## Pseudomonas aeruginosa PA3726 YaeQ family protein

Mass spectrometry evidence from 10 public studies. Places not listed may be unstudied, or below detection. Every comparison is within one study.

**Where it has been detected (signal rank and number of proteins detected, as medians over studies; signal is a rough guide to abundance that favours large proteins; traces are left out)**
cultured cells (Pseudomonas aeruginosa with Pseudomonas phage WCHPA-P1) [#620 of 3400 (1 study)]
cultured cells [#1200 of 3100 (8 studies, middle half 670 to 1800)]
cultured cells (Pseudomonas aeruginosa with Pseudomonas phage phiKZ) [#1200 of 3000 (2 studies, 470 to 2000)]
intracellular in epithelial cells (Pseudomonas aeruginosa with Homo sapiens) [#1800 of 4200 (1 study)]

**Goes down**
Pseudomonas aeruginosa clinical isolate LESB58 grown in cation-adjusted Mueller-Hinton broth | carbenicillin (4 h) vs untreated 4 h control | 2.3x (n=4)
Pseudomonas aeruginosa cultured in LB medium to early stationary phase | oxaborole-resistant mutant 5 vs wild type | 7.5x (n=4)
Pseudomonas aeruginosa cultured in LB medium to early stationary phase | oxaborole-resistant mutant 7 vs wild type | 7.6x (n=4)
Pseudomonas aeruginosa cultured in LB medium to early stationary phase | oxaborole-resistant mutant 10 vs wild type | 10x (n=4)
Pseudomonas aeruginosa cultured in LB medium to early stationary phase | oxaborole-resistant mutant 11 vs wild type | 16x (n=4)